# Plasmodium falciparum PF3D7_1464500 Uncharacterized protein

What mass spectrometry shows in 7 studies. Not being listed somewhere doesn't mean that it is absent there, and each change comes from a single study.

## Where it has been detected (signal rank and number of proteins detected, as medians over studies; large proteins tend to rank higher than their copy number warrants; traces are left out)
cultured cells (Plasmodium falciparum with Homo sapiens)	no. 1500 of 2500 (1 study)
cultured cells	no. 1900 of 3800 (2 studies, 1700 to 2100)
gametocytes	no. 2100 of 4300 (1 study)
asexual blood stage (Plasmodium falciparum with Homo sapiens)	no. 3200 of 5900 (1 study)

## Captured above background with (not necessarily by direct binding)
rapalog-induced miniTurbo recruitment to PfVAP vs no rapalog, in streptavidin pull-downs from Plasmodium falciparum 3D7 blood-stage parasites expressing 2xFKBP-PfVAP and FRB-miniTurbo: 2.6x (n=3)
PhIL1-BirA-GFP with biotin vs wild-type 3D7 with biotin, in streptavidin pull-downs from Plasmodium falciparum PfPhIL1-BirA-GFP blood-stage parasites vs streptavidin pull-downs from Plasmodium falciparum 3D7 blood-stage parasites: 4.2x (n=2)
PfSAMS-GFP-BirA pull-down vs wild-type NF54 control pull-down, in streptavidin pull-downs from schizont-stage Plasmodium falciparum NF54 parasites cultured in human erythrocytes: quantified only in PfSAMS BioID (n=3)